Title: uxaB, Altronate oxidoreductase in Escherichia coli [P0A6L7]

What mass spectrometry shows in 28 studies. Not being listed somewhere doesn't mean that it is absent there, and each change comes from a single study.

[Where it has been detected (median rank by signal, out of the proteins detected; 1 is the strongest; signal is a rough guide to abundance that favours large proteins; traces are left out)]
* cultured cells (Escherichia coli with Eggerthella lenta) — no. 660 of 1300 (1 study)
* cultured cells — no. 890 of 2000 (22 studies, middle half 690 to 1100)
* biofilm — no. 1300 of 2400 (1 study)
* cultured cells (Escherichia coli with Escherichia phage hildybeyeler) — no. 1600 of 2400 (1 study)
* cultured cells (Escherichia coli with Escherichia virus T7) — no. 1800 of 2700 (1 study)

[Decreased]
* uropathogenic Escherichia coli CFT073 cells grown in MOPS glucose minimal medium | aerobic vs anaerobic growth, wild type | 2.8× (n=3)
* Escherichia coli K-12 MG1655 cells grown in MOPS glucose minimal medium | aerobic vs anaerobic growth, wild type | 9.1× (n=3)
* Escherichia coli K-12 cells growing in LB | 90 min outgrowth vs stationary phase (0 min) | 2.1× (n=2)
* Escherichia coli ATCC 25922 grown to early stationary phase in Mueller-Hinton broth | nitroxoline-resistant mutant M10 vs wild type | 6.2× (n=4)
* Escherichia coli BW25113 cells grown anaerobically in LB with nitrate | mnmA deletion vs wild type | 1.7× (n=3)
* Escherichia coli BW25113 cells grown anaerobically in LB with nitrate | 2,2'-dipyridyl (iron chelation) vs no chelator, in tusA deletion | 2.4× (n=3)

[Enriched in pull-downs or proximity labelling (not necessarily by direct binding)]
* streptavidin pull-downs from wild-type Escherichia coli cell lysate | Ap3A photoaffinity probe vs control compound con-1 | quantified only in Ap3A probe (n=3)
* streptavidin pull-downs from wild-type Escherichia coli cell lysate | Ap3A photoaffinity probe with UV vs without UV | 7.1× (n=3)
* streptavidin pull-downs from wild-type Escherichia coli cell lysate | Ap4A photoaffinity probe vs control compound con-1 | quantified only in Ap4A probe (n=3)
* streptavidin pull-downs from wild-type Escherichia coli cell lysate | Ap4A photoaffinity probe with UV vs without UV | quantified only in Ap4A probe (n=3)